## GNAI3 – Guanine nucleotide-binding protein G(i) subunit alpha-3, Cricetulus griseus [Q60397]

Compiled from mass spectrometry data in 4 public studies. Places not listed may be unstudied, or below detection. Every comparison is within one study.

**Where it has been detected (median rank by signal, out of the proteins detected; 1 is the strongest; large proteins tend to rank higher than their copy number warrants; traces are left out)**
• CHO-K1 cells [#1100 of 4400 (3 studies, 300 to 1600)]
• CHO-K1GS cells [#1100 of 4700 (1 study)]

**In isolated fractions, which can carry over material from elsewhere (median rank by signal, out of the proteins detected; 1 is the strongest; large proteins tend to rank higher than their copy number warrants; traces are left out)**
• CHO cells, subcellular fractions pooled [#120 of 4600 (1 study)]

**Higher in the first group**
• ArtB subunit (7.25 µg/ml, 4 h) vs buffer, in Chinese hamster ovary CHO-K1 cells: 2x (n=4)